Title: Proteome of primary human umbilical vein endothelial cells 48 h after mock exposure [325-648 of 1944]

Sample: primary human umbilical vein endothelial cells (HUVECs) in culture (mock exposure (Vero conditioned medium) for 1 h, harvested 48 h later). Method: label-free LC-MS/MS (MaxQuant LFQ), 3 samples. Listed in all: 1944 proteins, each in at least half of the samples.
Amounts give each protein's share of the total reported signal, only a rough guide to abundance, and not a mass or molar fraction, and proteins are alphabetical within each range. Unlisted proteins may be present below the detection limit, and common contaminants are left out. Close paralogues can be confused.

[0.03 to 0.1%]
- AARS1, Alanine--tRNA ligase, cytoplasmic [P49588]
- ACTR2, Actin-related protein 2 [P61160]
- AHCY, Adenosylhomocysteinase [P23526]
- ANP32A, Acidic leucine-rich nuclear phosphoprotein 32 family member A [P39687]
- ANP32B, Acidic leucine-rich nuclear phosphoprotein 32 family member B [Q92688]
- ANXA3, Annexin A3 [P12429]
- ARPC2, Actin-related protein 2/3 complex subunit 2 [O15144]
- ATP1A1, Sodium/potassium-transporting ATPase subunit alpha-1 [P05023]
- ATP2A2, Sarcoplasmic/endoplasmic reticulum calcium ATPase 2 [P16615]
- BSG, Basigin [P35613]
- C1QBP, Complement component 1 Q subcomponent-binding protein, mitochondrial [Q07021]
- CAND1, Cullin-associated NEDD8-dissociated protein 1 [Q86VP6]
- CAPN2, Calpain-2 catalytic subunit [P17655]
- CAST, Calpastatin [P20810]
- CD59, CD59 glycoprotein [P13987]
- CD9, CD9 antigen [P21926]
- CDC37, Hsp90 co-chaperone Cdc37 [Q16543]
- CDV3, Protein CDV3 homolog [Q9UKY7]
- COL18A1, Collagen alpha-1(XVIII) chain [P39060]
- COPB2, Coatomer subunit beta' [P35606]
- CTNNB1, Catenin beta-1 [P35222]
- CTSZ, Cathepsin Z [Q9UBR2]
- DCTN1, Dynactin subunit 1 [Q14203]
- DCTN2, Dynactin subunit 2 [Q13561]
- DDX1, ATP-dependent RNA helicase DDX1 [Q92499]
- DDX3X, ATP-dependent RNA helicase DDX3X [O00571]
- DHX9, ATP-dependent RNA helicase A [Q08211]
- DPYSL3, Dihydropyrimidinase-related protein 3 [Q14195]
- EEF1B2, Elongation factor 1-beta [P24534]
- EFTUD2, 116 kDa U5 small nuclear ribonucleoprotein component [Q15029]
- EHD4, EH domain-containing protein 4 [Q9H223]
- EIF2S3/EIF2S3B, Eukaryotic translation initiation factor 2 subunit 3 [P41091]
- EIF3C/EIF3CL, Eukaryotic translation initiation factor 3 subunit C [Q99613]
- ELAVL1, ELAV-like protein 1 [Q15717]
- ENG, Endoglin [P17813]
- EPB41L3, Band 4.1-like protein 3 [Q9Y2J2]
- FABP4, Fatty acid-binding protein, adipocyte [P15090]
- FDPS, Farnesyl pyrophosphate synthase [P14324]
- FH, Fumarate hydratase, mitochondrial [P07954]
- FKBP3, Peptidyl-prolyl cis-trans isomerase FKBP3 [Q00688]
- FLNC, Filamin-C [Q14315]
- FUBP1, Far upstream element-binding protein 1 [Q96AE4]
- FUS, RNA-binding protein FUS [P35637]
- G6PD, Glucose-6-phosphate 1-dehydrogenase [P11413]
- GARS1, Glycine--tRNA ligase [P41250]
- GLO1, Lactoylglutathione lyase [Q04760]
- GPX1, Glutathione peroxidase 1 [P07203]
- GRPEL1, GrpE protein homolog 1, mitochondrial [Q9HAV7]
- GSN, Gelsolin [P06396]
- HADHA, Trifunctional enzyme subunit alpha, mitochondrial [P40939]
- HADHB, Trifunctional enzyme subunit beta, mitochondrial [P55084]
- HMGB2, High mobility group protein B2 [P26583]
- HMGN1, Non-histone chromosomal protein HMG-14 [P05114]
- HNRNPAB, Heterogeneous nuclear ribonucleoprotein A/B [Q99729]
- HNRNPDL, Heterogeneous nuclear ribonucleoprotein D-like [O14979]
- HNRNPF, Heterogeneous nuclear ribonucleoprotein F [P52597]
- HNRNPH3, Heterogeneous nuclear ribonucleoprotein H3 [P31942]
- HNRNPR, Heterogeneous nuclear ribonucleoprotein R [O43390]
- IARS1, Isoleucine--tRNA ligase, cytoplasmic [P41252]
- IDH1, Isocitrate dehydrogenase [NADP] cytoplasmic [O75874]
- IDH2, Isocitrate dehydrogenase [NADP], mitochondrial [P48735]
- IMMT, MICOS complex subunit MIC60 [Q16891]
- JPT1, Jupiter microtubule associated homolog 1 [Q9UK76]
- KHDRBS1, KH domain-containing, RNA-binding, signal transduction-associated protein 1 [Q07666]
- KIF5B, Kinesin-1 heavy chain [P33176]
- KTN1, Kinectin [Q86UP2]
- LAMB1, Laminin subunit beta-1 [P07942]
- LARS1, Leucine--tRNA ligase, cytoplasmic [Q9P2J5]
- LASP1, LIM and SH3 domain protein 1 [Q14847]
- LMAN1, Protein ERGIC-53 [P49257]
- LMNB2, Lamin-B2 [Q03252]
- LRPPRC, Leucine-rich PPR motif-containing protein, mitochondrial [P42704]
- MANF, Mesencephalic astrocyte-derived neurotrophic factor [P55145]
- MAPRE1, Microtubule-associated protein RP/EB family member 1 [Q15691]
- MAT2A, S-adenosylmethionine synthase isoform type-2 [P31153]
- MMRN2, Multimerin-2 [Q9H8L6]
- MT2A/MT1X/MT1G, Metallothionein-2 [P02795]
- MTHFD1, C-1-tetrahydrofolate synthase, cytoplasmic [P11586]
- MYO1C, Unconventional myosin-Ic [O00159]
- NIBAN2, Protein Niban 2 [Q96TA1]
- NNMT, Nicotinamide N-methyltransferase [P40261]
- NPC2, NPC intracellular cholesterol transporter 2 [P61916]
- NUCB1, Nucleobindin-1 [Q02818]
- NUCB2, Nucleobindin-2 [P80303]
- NUDC, Nuclear migration protein nudC [Q9Y266]
- PCBP2, Poly(rC)-binding protein 2 [Q15366]
- PCNA, Proliferating cell nuclear antigen [P12004]
- PDCD5, Programmed cell death protein 5 [O14737]
- PDLIM1, PDZ and LIM domain protein 1 [O00151]
- PHB1, Prohibitin 1 [P35232]
- PHB2, Prohibitin-2 [Q99623]
- PLOD2, Procollagen-lysine,2-oxoglutarate 5-dioxygenase 2 [O00469]
- PPP2CA, Serine/threonine-protein phosphatase 2A catalytic subunit alpha isoform [P67775]
- PPP2R1A, Serine/threonine-protein phosphatase 2A 65 kDa regulatory subunit A alpha isoform [P30153]
- PRDX3, Thioredoxin-dependent peroxide reductase, mitochondrial [P30048]
- PRKDC, DNA-dependent protein kinase catalytic subunit [P78527]
- PRXL2A, Peroxiredoxin-like 2A [Q9BRX8]
- PSAP, Prosaposin [P07602]
- PSMA5, Proteasome subunit alpha type-5 [P28066]
- PSMA7, Proteasome subunit alpha type-7 [O14818]
- PSMC2, 26S proteasome regulatory subunit 7 [P35998]
- PSMD6, 26S proteasome non-ATPase regulatory subunit 6 [Q15008]
- PSME1, Proteasome activator complex subunit 1 [Q06323]
- PXN, Paxillin [P49023]
- RAB1B/RAB1C, Ras-related protein Rab-1B [Q9H0U4]
- RAC1/RAC3, Ras-related C3 botulinum toxin substrate 1 [P63000]
- RALA, Ras-related protein Ral-A [P11233]
- RCC2, Protein RCC2 [Q9P258]
- RCN3, Reticulocalbin-3 [Q96D15]
- RDX, Radixin [P35241]
- RPL13A, Large ribosomal subunit protein uL13 [P40429]
- RPL27A, Large ribosomal subunit protein uL15 [P46776]
- RPL29, Large ribosomal subunit protein eL29 [P47914]
- RPL30, Large ribosomal subunit protein eL30 [P62888]
- RPL32, Large ribosomal subunit protein eL32 [P62910]
- RPS16, Small ribosomal subunit protein uS9 [P62249]
- RPS21, Small ribosomal subunit protein eS21 [P63220]
- RPS25, Small ribosomal subunit protein eS25 [P62851]
- RPS27, Small ribosomal subunit protein eS27 [P42677]
- RPS27L, Ribosomal protein eS27-like [Q71UM5]
- RPS5, Small ribosomal subunit protein uS7 [P46782]
- RPS9, Small ribosomal subunit protein uS4 [P46781]
- RTCB, RNA-splicing ligase RtcB homolog [Q9Y3I0]
- S100A10, Protein S100-A10 [P60903]
- SAR1A, Small COPII coat GTPase SAR1A [Q9NR31]
- SEC31A, Protein transport protein Sec31A [O94979]
- SEPTIN11, Septin-11 [Q9NVA2]
- SEPTIN2, Septin-2 [Q15019]
- SERPINB9, Serpin B9 [P50453]
- SF3B1, Splicing factor 3B subunit 1 [O75533]
- SF3B2, Splicing factor 3B subunit 2 [Q13435]
- SFXN1, Sideroflexin-1 [Q9H9B4]
- SNRNP70, U1 small nuclear ribonucleoprotein 70 kDa [P08621]
- SNRPA, U1 small nuclear ribonucleoprotein A [P09012]
- SNRPD2, Small nuclear ribonucleoprotein Sm D2 [P62316]
- SOD1, Superoxide dismutase [Cu-Zn] [P00441]
- SRI, Sorcin [P30626]
- SRSF2, Serine/arginine-rich splicing factor 2 [Q01130]
- SRSF3, Serine/arginine-rich splicing factor 3 [P84103]
- SRSF9, Serine/arginine-rich splicing factor 9 [Q13242]
- ST13/ST13P5/ST13P4, Hsc70-interacting protein [P50502]
- SUB1, Activated RNA polymerase II transcriptional coactivator p15 [P53999]
- SWAP70, Switch-associated protein 70 [Q9UH65]
- TALDO1, Transaldolase [P37837]
- TBCA, Tubulin-specific chaperone A [O75347]
- THRAP3, Thyroid hormone receptor-associated protein 3 [Q9Y2W1]
- TJP1, Tight junction protein 1 [Q07157]
- TMOD3, Tropomodulin-3 [Q9NYL9]
- TMPO, Lamina-associated polypeptide 2, isoforms beta/gamma [P42167]
- TPD52L2, Tumor protein D54 [O43399]
- UBAP2L, Ubiquitin-associated protein 2-like [Q14157]
- USO1, General vesicular transport factor p115 [O60763]
- USP5, Ubiquitin carboxyl-terminal hydrolase 5 [P45974]
- VARS1, Valine--tRNA ligase [P26640]
- VAT1, Synaptic vesicle membrane protein VAT-1 homolog [Q99536]
- VDAC2, Non-selective voltage-gated ion channel VDAC2 [P45880]
- YBX3, Y-box-binding protein 3 [P16989]
- YWHAH, 14-3-3 protein eta [Q04917]
- ZYG11B, Protein zyg-11 homolog B [Q9C0D3]

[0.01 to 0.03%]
- ABCE1, ATP-binding cassette sub-family E member 1 [P61221]
- ACAT2, Acetyl-CoA acetyltransferase, cytosolic [Q9BWD1]
- ACO2, Aconitate hydratase, mitochondrial [Q99798]
- ADSS2, Adenylosuccinate synthetase isozyme 2 [P30520]
- AHNAK2, Protein AHNAK2 [Q8IVF2]
- AIMP1, Aminoacyl tRNA synthase complex-interacting multifunctional protein 1 [Q12904]
- AKR1A1, Aldo-keto reductase family 1 member A1 [P14550]
- ALDH18A1, Delta-1-pyrroline-5-carboxylate synthase [P54886]
- ALYREF, THO complex subunit 4 [Q86V81]
- ANPEP, Aminopeptidase N [P15144]
- APEX1, DNA repair nuclease/redox regulator APEX1 [P27695]
- ARF1/ARF3, ADP-ribosylation factor 1 [P84077]
- ARPC3, Actin-related protein 2/3 complex subunit 3 [O15145]
- ARPC4, Actin-related protein 2/3 complex subunit 4 [P59998]
- ATIC, Bifunctional purine biosynthesis protein ATIC [P31939]
- BAG3, BAG family molecular chaperone regulator 3 [O95817]
- BCAP31, B-cell receptor-associated protein 31 [P51572]
- CAD, Multifunctional protein CAD [P27708]
- CAPNS1, Calpain small subunit 1 [P04632]
- CAPZA2, F-actin-capping protein subunit alpha-2 [P47755]
- CBX3, Chromobox protein homolog 3 [Q13185]
- CCN2, CCN family member 2 [P29279]
- CHMP4B, Charged multivesicular body protein 4b [Q9H444]
- CHORDC1, Cysteine and histidine-rich domain-containing protein 1 [Q9UHD1]
- CLTA, Clathrin light chain A [P09496]
- CNDP2, Cytosolic non-specific dipeptidase [Q96KP4]
- CNN2, Calponin-2 [Q99439]
- CNN3, Calponin-3 [Q15417]
- COPE, Coatomer subunit epsilon [O14579]
- CORO1B, Coronin-1B [Q9BR76]
- CS, Citrate synthase, mitochondrial [O75390]
- CSE1L, Exportin-2 [P55060]
- CYB5R3, NADH-cytochrome b5 reductase 3 [P00387]
- DAZAP1, DAZ-associated protein 1 [Q96EP5]
- DDX5, Probable ATP-dependent RNA helicase DDX5 [P17844]
- DSTN, Destrin [P60981]
- DYNC1I2, Cytoplasmic dynein 1 intermediate chain 2 [Q13409]
- DYNLRB1/DYNLRB2, Dynein light chain roadblock-type 1 [Q9NP97]
- ECHS1, Enoyl-CoA hydratase, mitochondrial [P30084]
- EHD1, EH domain-containing protein 1 [Q9H4M9]
- EIF2A, Eukaryotic translation initiation factor 2A [Q9BY44]
- EIF2S2, Eukaryotic translation initiation factor 2 subunit 2 [P20042]
- EIF3G, Eukaryotic translation initiation factor 3 subunit G [O75821]
- EIF3H, Eukaryotic translation initiation factor 3 subunit H [O15372]
- EIF3I, Eukaryotic translation initiation factor 3 subunit I [Q13347]
- EIF3J, Eukaryotic translation initiation factor 3 subunit J [O75822]
- EIF4A3, Eukaryotic initiation factor 4A-III [P38919]
- EIF4G2, Eukaryotic translation initiation factor 4 gamma 2 [P78344]
- EIF6, Eukaryotic translation initiation factor 6 [P56537]
- ELOB, Elongin-B [Q15370]
- ELOC, Elongin-C [Q15369]
- ERP29, Endoplasmic reticulum resident protein 29 [P30040]
- ERP44, Endoplasmic reticulum resident protein 44 [Q9BS26]
- EWSR1, RNA-binding protein EWS [Q01844]
- FBL, rRNA 2'-O-methyltransferase fibrillarin [P22087]
- FBLIM1, Filamin-binding LIM protein 1 [Q8WUP2]
- G3BP1, Ras GTPase-activating protein-binding protein 1 [Q13283]
- GART, Trifunctional purine biosynthetic protein adenosine-3 [P22102]
- GBE1, 1,4-alpha-glucan-branching enzyme [Q04446]
- GLRX3, Glutaredoxin-3 [O76003]
- GNAI2, Guanine nucleotide-binding protein G(i) subunit alpha-2 [P04899]
- GSPT1, Eukaryotic peptide chain release factor GTP-binding subunit ERF3A [P15170]
- H1-4, Histone H1.4 [P10412]
- HCLS1, Hematopoietic lineage cell-specific protein [P14317]
- HEXB, Beta-hexosaminidase subunit beta [P07686]
- HINT1, Adenosine 5'-monophosphoramidase HINT1 [P49773]
- HMGA2, High mobility group protein HMGI-C [P52926]
- HMGB3, High mobility group protein B3 [O15347]
- HMGN3, High mobility group nucleosome-binding domain-containing protein 3 [Q15651]
- HNRNPUL2, Heterogeneous nuclear ribonucleoprotein U-like protein 2 [Q1KMD3]
- HP1BP3, Heterochromatin protein 1-binding protein 3 [Q5SSJ5]
- HUWE1, E3 ubiquitin-protein ligase HUWE1 [Q7Z6Z7]
- IFI16, Gamma-interferon-inducible protein 16 [Q16666]
- IGF2BP3, Insulin-like growth factor 2 mRNA-binding protein 3 [O00425]
- IPO5, Importin-5 [O00410]
- KARS1, Lysine--tRNA ligase [Q15046]
- LAMC1, Laminin subunit gamma-1 [P11047]
- LIMA1, LIM domain and actin-binding protein 1 [Q9UHB6]
- LRRC47, Leucine-rich repeat-containing protein 47 [Q8N1G4]
- MACF1, Microtubule-actin cross-linking factor 1, isoforms 1/2/3/4/5 [Q9UPN3]
- MACROH2A1, Core histone macro-H2A.1 [O75367]
- MAPRE2, Microtubule-associated protein RP/EB family member 2 [Q15555]
- MARS1, Methionine--tRNA ligase, cytoplasmic [P56192]
- MIF, Macrophage migration inhibitory factor [P14174]
- MMRN1, Multimerin-1 [Q13201]
- MYDGF, Myeloid-derived growth factor [Q969H8]
- NANS, N-acetylneuraminate-9-phosphate synthase [Q9NR45]
- NAP1L4, Nucleosome assembly protein 1-like 4 [Q99733]
- NARS1, Asparagine--tRNA ligase, cytoplasmic [O43776]
- NSFL1C, NSFL1 cofactor p47 [Q9UNZ2]
- NUMA1, Nuclear mitotic apparatus protein 1 [Q14980]
- NUTF2, Nuclear transport factor 2 [P61970]
- PAK2, Serine/threonine-protein kinase PAK 2 [Q13177]
- PALM2AKAP2, PALM2-AKAP2 fusion protein [Q9Y2D5]
- PALMD, Palmdelphin [Q9NP74]
- PDAP1, 28 kDa heat- and acid-stable phosphoprotein [Q13442]
- PDHB, Pyruvate dehydrogenase E1 component subunit beta, mitochondrial [P11177]
- PDLIM7, PDZ and LIM domain protein 7 [Q9NR12]
- PFKL, ATP-dependent 6-phosphofructokinase, liver type [P17858]
- PITRM1, Presequence protease, mitochondrial [Q5JRX3]
- PPP1CC, Serine/threonine-protein phosphatase PP1-gamma catalytic subunit [P36873]
- PPP2R2A, Serine/threonine-protein phosphatase 2A 55 kDa regulatory subunit B alpha isoform [P63151]
- PRCP, Lysosomal Pro-X carboxypeptidase [P42785]
- PRDX4, Peroxiredoxin-4 [Q13162]
- PRPF19, Pre-mRNA-processing factor 19 [Q9UMS4]
- PSMA1, Proteasome subunit alpha type-1 [P25786]
- PSMA6, Proteasome subunit alpha type-6 [P60900]
- PSMB2, Proteasome subunit beta type-2 [P49721]
- PSMC1, 26S proteasome regulatory subunit 4 [P62191]
- PSMC3, 26S proteasome regulatory subunit 6A [P17980]
- PSMC5, 26S proteasome regulatory subunit 8 [P62195]
- PSMC6, 26S proteasome regulatory subunit 10B [P62333]
- PSMD1, 26S proteasome non-ATPase regulatory subunit 1 [Q99460]
- PSMD11, 26S proteasome non-ATPase regulatory subunit 11 [O00231]
- PSMD13, 26S proteasome non-ATPase regulatory subunit 13 [Q9UNM6]
- PSMD3, 26S proteasome non-ATPase regulatory subunit 3 [O43242]
- PTMA, Prothymosin alpha [P06454]
- PTMS, Parathymosin [P20962]
- RAB14, Ras-related protein Rab-14 [P61106]
- RAP1B/RAP1BL, Ras-related protein Rap-1b [P61224]
- RARS1, Arginine--tRNA ligase, cytoplasmic [P54136]
- RASIP1, Ras-interacting protein 1 [Q5U651]
- RBBP4, Histone-binding protein RBBP4 [Q09028]
- RBM14, RNA-binding protein 14 [Q96PK6]
- RHOG, Rho-related GTP-binding protein RhoG [P84095]
- RPL18A, Large ribosomal subunit protein eL20 [Q02543]
- RPL19, Large ribosomal subunit protein eL19 [P84098]
- RPL24, Large ribosomal subunit protein eL24 [P83731]
- RPL35A, Large ribosomal subunit protein eL33 [P18077]
- RPL38, Large ribosomal subunit protein eL38 [P63173]
- RPL9, Large ribosomal subunit protein uL6 [P32969]
- RPN2, Dolichyl-diphosphooligosaccharide--protein glycosyltransferase subunit 2 [P04844]
- RPS15A, Small ribosomal subunit protein uS8 [P62244]
- RTN4, Reticulon-4 [Q9NQC3]
- RUVBL2, RuvB-like 2 [Q9Y230]
- S100A16, Protein S100-A16 [Q96FQ6]
- SEC13, Protein SEC13 homolog [P55735]
- SEC23A, Protein transport protein Sec23A [Q15436]
- SERPINB6, Serpin B6 [P35237]
- SF3A1, Splicing factor 3A subunit 1 [Q15459]
- SH3GL1, Endophilin-A2 [Q99961]
- SHMT2, Serine hydroxymethyltransferase, mitochondrial [P34897]
- SKP1, S-phase kinase-associated protein 1 [P63208]
- SNAP23, Synaptosomal-associated protein 23 [O00161]
- SNRPD3, Small nuclear ribonucleoprotein Sm D3 [P62318]
- SQSTM1, Sequestosome-1 [Q13501]
- SRRM2, Serine/arginine repetitive matrix protein 2 [Q9UQ35]
- SUMO2, Small ubiquitin-related modifier 2 [P61956]
- TAF15, TATA-binding protein-associated factor 2N [Q92804]
- TCEAL3/TCEAL6/TCEAL5, Transcription elongation factor A protein-like 3 [Q969E4]
- TJP2, Tight junction protein 2 [Q9UDY2]
- TMA7, Translation machinery-associated protein 7 [Q9Y2S6]
- TMED10, Transmembrane emp24 domain-containing protein 10 [P49755]
- TMED9, Transmembrane emp24 domain-containing protein 9 [Q9BVK6]
- TNKS1BP1, 182 kDa tankyrase-1-binding protein [Q9C0C2]
- TNPO1, Transportin-1 [Q92973]
- U2AF1/U2AF1L4, Splicing factor U2AF 35 kDa subunit [Q01081]
- U2AF2, Splicing factor U2AF 65 kDa subunit [P26368]
- UBA2, SUMO-activating enzyme subunit 2 [Q9UBT2]
- UBE2N/UBE2NL, Ubiquitin-conjugating enzyme E2 N [P61088]
- UGGT1, UDP-glucose:glycoprotein glucosyltransferase 1 [Q9NYU2]
- UQCRC1, Cytochrome b-c1 complex subunit 1, mitochondrial [P31930]
- UQCRC2, Cytochrome b-c1 complex subunit 2, mitochondrial [P22695]
- VAPA, Vesicle-associated membrane protein-associated protein A [Q9P0L0]
- YARS1, Tyrosine--tRNA ligase, cytoplasmic [P54577]